**Pcdhgb8 Protein Pcdhgb8, Rattus norvegicus**

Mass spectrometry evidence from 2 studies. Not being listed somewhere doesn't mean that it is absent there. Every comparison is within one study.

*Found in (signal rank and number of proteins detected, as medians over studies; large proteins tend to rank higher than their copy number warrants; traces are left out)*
R28 cells  rank 2700 of 4200 (1 study)

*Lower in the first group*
1 day of differentiation vs undifferentiated myoblasts [membrane-enriched fraction of rat L6 myoblast cell line differentiated into myotubes]: 1.4-fold (n=3)
3 days of differentiation vs undifferentiated myoblasts [membrane-enriched fraction of rat L6 myoblast cell line differentiated into myotubes]: 2.2-fold (n=3)
7-day myotubes vs undifferentiated myoblasts [membrane-enriched fraction of rat L6 myoblast cell line differentiated into myotubes]: 3.5-fold (n=3)